Title: RING-type E3 ubiquitin transferase (UHRF2) in Gallus gallus

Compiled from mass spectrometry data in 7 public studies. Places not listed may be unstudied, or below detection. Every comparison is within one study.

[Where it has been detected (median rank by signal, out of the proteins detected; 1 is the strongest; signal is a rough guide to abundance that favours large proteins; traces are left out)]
- bursa of Fabricius (Gallus gallus with Reticuloendotheliosis virus) [no. 1500 of 5600 (1 study)]
- chondrogenic micromass culture [no. 2900 of 5900 (1 study)]
- DT40 cells [no. 3100 of 6100 (1 study)]
- brain [no. 3700 of 6300 (1 study)]
- midbrain [no. 3700 of 5800 (1 study)]

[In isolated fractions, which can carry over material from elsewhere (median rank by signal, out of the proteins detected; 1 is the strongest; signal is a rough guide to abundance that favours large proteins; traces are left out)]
- DT40 cells, chromatin [no. 1600 of 5700 (1 study)]

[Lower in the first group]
- day 15 vs day 1 of chondrogenic culture, in chondrogenic micromass cultures from chicken embryonic limb bud chondroprogenitor cells: 1.5× (n=3)
- day 6 vs day 1 of chondrogenic culture, in chondrogenic micromass cultures from chicken embryonic limb bud chondroprogenitor cells: 1.9× (n=3)

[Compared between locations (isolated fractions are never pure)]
- migrasomes (collagen) vs cell body, in Gallus gallus embryo cells: 1.4× lower (n=3)
- migrasomes (trypsin) vs cell body, in Gallus gallus embryo cells: 1.4× lower (n=2)